catB Muconate cycloisomerase in Pseudomonas putida [Q88GK6]

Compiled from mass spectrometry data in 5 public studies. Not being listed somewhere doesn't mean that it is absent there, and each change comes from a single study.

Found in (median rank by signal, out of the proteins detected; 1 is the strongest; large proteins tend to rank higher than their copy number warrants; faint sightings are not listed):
• cultured cells; rank 970 of 2000 (5 studies, 340 to 1100)

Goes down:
• cells of engineered Pseudomonas putida KT2440 strains; evolved strain LSM1 vs parental strain JE3692, both in glucose minimal medium: quantified only in Parental glucose (n=4)
• Pseudomonas putida KT2440 wild-type cells carrying plasmid pTE518; 1 g/L isoprenol vs glucose: 2x (n=2)
• Pseudomonas putida KT2440 wild-type cells carrying plasmid pTE518; 2 g/L isoprenol vs glucose: 2.5x (n=2)